Title: ACTC1 (Actin, alpha cardiac muscle 1), Bos taurus [Q3ZC07]

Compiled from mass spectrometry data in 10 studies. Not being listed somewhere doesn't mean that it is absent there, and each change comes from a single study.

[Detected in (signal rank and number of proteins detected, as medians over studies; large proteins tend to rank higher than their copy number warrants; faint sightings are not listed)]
* arcuate nucleus; rank 61 of 4300 (1 study)
* rumen epithelium; rank 180 of 3000 (1 study)
* soft palate epithelial cells (Bos taurus with Foot-and-mouth disease virus); rank 220 of 2400 (1 study)
* rumen wall; rank 130 of 560 (1 study)
* cerebral cortex; rank 200 of 1200 (1 study)
* embryo; rank 450 of 1700 (1 study)
* blastocyst; rank 820 of 2200 (2 studies, 380 to 1300)
* endometrial epithelial cells; rank 800 of 1700 (1 study)

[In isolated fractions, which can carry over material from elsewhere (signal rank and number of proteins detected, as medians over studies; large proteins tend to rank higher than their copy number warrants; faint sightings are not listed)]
* fetal bovine serum, small extracellular vesicles; rank 180 of 800 (1 study)